# Solute carrier organic anion transporter family member 1B3 (SLCO1B3) in Homo sapiens

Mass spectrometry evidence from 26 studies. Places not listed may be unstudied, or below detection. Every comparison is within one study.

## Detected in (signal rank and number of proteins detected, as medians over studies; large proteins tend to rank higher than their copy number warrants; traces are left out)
- hepatocytes; rank 1400 of 4100 (7 studies, 880 to 1700)
- liver; rank 1700 of 4900 (15 studies, middle half 1200 to 2100)
- hepatocyte spheroids; rank 1800 of 3700 (1 study)
- liver spheroids; rank 2400 of 5900 (1 study)
- primary hepatocytes; rank 2000 of 3800 (2 studies, 800 to 3200)
- metastatic pancreatic ductal adenocarcinoma tumor; rank 3000 of 7000 (1 study)

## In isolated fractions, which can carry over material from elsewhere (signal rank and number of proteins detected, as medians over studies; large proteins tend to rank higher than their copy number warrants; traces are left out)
- liver, low-speed pellet; rank 1000 of 3600 (1 study)

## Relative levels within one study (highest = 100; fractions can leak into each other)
- hepatocytes 100, Kupffer cells 12

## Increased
- 3D spheroids of primary human hepatocytes | serum-free substitute vs fetal bovine serum at seeding, 3 weeks culture | 2.8× (n=4)
- human PaTu-8902 pancreatic cancer cells | 500 nM brequinar (7 days) vs DMSO | 1.5× (n=3)
- human PaTu-8902 pancreatic cancer cells | 5 uM brequinar (7 days) vs DMSO | 1.7× (n=3)

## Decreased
- liver tissue from patients with hepatocellular carcinoma | hepatocellular carcinoma tumor vs adjacent non-tumor tissue | 9× (n=124)
- liver tissue of hepatocellular carcinoma patients | hepatocellular carcinoma tumor vs matched adjacent non-tumor tissue | 7× (n=8)
- formalin-fixed paraffin-embedded liver tissue from patients with hepatocellular carcinoma | lymphocyte-rich hepatocellular carcinoma vs adjacent normal tissue | 1.8× (n=13)

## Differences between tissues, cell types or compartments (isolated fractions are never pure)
- Homo sapiens | hepatic stellate cells vs hepatocytes | quantified only in Hepatocytes (n=3)
- Homo sapiens | liver sinusoidal endothelial cells vs hepatocytes | quantified only in Hepatocytes (n=3)